# CELE_Y71H2AM.1 Probable tRNA N6-adenosine threonylcarbamoyltransferase in Caenorhabditis elegans

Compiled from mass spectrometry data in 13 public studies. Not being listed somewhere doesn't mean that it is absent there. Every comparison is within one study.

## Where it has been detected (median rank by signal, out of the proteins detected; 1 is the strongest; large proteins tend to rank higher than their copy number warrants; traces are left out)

whole organism [rank 2200 of 5100 (3 studies, 1500 to 3300)]
whole animal [rank 2800 of 5500 (2 studies, 2600 to 3000)]
whole body [rank 2700 of 5100 (4 studies, 2000 to 3100)]
young adult [rank 3000 of 5200 (2 studies, 2900 to 3100)]

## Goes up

adult day 10 vs adult day 1, in single whole adult Caenorhabditis elegans worms: quantified only in Day 10 (n=10)
added Sip1 vs no added chaperone, in insoluble fraction of lysate from non-synchronized hsp-17 deletion Caenorhabditis elegans heated at 37 °C: 4.1-fold (n=4)
ncl-1 RNAi vs control RNAi at adult day 2, in whole adult Caenorhabditis elegans worms fed E. coli HT115: 1.7-fold (n=5)
ncl-1 RNAi vs control RNAi at adult day 6, in whole adult Caenorhabditis elegans worms fed E. coli HT115: 1.7-fold (n=5)

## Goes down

added Hsp17 vs no added chaperone, in soluble fraction of lysate from non-synchronized hsp-17 deletion Caenorhabditis elegans heated at 37 °C: 4.1-fold (n=4)
added Sip1 vs no added chaperone, in soluble fraction of lysate from non-synchronized hsp-17 deletion Caenorhabditis elegans heated at 37 °C: 2.8-fold (n=4)